== dtpB – Dipeptide and tripeptide permease B, Escherichia coli ==

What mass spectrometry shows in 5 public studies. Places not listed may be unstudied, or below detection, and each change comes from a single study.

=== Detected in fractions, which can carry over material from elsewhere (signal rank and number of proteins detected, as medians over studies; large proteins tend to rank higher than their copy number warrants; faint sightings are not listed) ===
- cultured cells, insoluble fraction: rank 460 of 1900 (1 study)

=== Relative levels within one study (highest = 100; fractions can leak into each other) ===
- fractions of cultured cells: membrane vesicles, gradient fraction 4 100, membrane vesicles, gradient fraction 3 85, membrane vesicles, gradient fraction 5 77, membrane vesicles, gradient fraction 2 74, down to membrane vesicles 40

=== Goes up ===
- dnaKJ deletion vs wild type [Escherichia coli MG1655 cells grown in LB]: 1.7-fold (n=2)

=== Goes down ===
- nitroxoline-resistant mutant M1 vs wild type [Escherichia coli ATCC 25922 grown to early stationary phase in Mueller-Hinton broth]: 1.9-fold (n=4)
- nitroxoline-resistant mutant M7 vs wild type [Escherichia coli ATCC 25922 grown to early stationary phase in Mueller-Hinton broth]: 2-fold (n=4)
- nitroxoline-resistant mutant M10 vs wild type [Escherichia coli ATCC 25922 grown to early stationary phase in Mueller-Hinton broth]: 3.3-fold (n=4)
- 5x rnpA49 amplification vs rnpA49 parent, both at 40 C [Escherichia coli K-12 MG1655 cultures]: 2.3-fold (n=2)
- corramycin (0.125x MIC) vs DMSO [Escherichia coli ATCC 25922 cells grown in LB to early stationary phase]: 1.6-fold (n=4)